Title: Il1rn Interleukin-1 receptor antagonist protein, Rattus norvegicus [P25086]

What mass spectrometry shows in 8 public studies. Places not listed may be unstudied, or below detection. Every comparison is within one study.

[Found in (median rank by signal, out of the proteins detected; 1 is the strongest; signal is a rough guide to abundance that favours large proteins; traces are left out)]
bone marrow mesenchymal stromal cells | rank 860 of 7300 (1 study)
NR8383 cells | rank 1100 of 3700 (2 studies, 570 to 1600)
NR8383 macrophages | rank 700 of 1300 (1 study)
PC12 cells | rank 2200 of 3900 (1 study)
spinal cord | rank 4900 of 7100 (1 study)

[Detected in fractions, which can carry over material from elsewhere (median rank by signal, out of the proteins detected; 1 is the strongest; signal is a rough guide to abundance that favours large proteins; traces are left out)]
NR8383 cells, culture medium | rank 47 of 450 (1 study)
NR8383 macrophages, culture medium | rank 63 of 540 (1 study)

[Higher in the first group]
3 h after oleic acid vs before treatment, in lung tissue of rats: 2.6-fold (n=3)
6 h after oleic acid vs before treatment, in lung tissue of rats: 2.4-fold (n=3)
24 h after oleic acid vs before treatment, in lung tissue of rats: 1.7-fold (n=3)
iE-DAP (24 h) vs untreated, in rat alveolar macrophage NR8383 cells: 1.9-fold (n=4)

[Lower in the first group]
3D spheroid culture vs 2D monolayer culture, in primary cells from DMBA-induced mammary tumours of female Wistar rats, expanded in culture: 2.4-fold (n=5)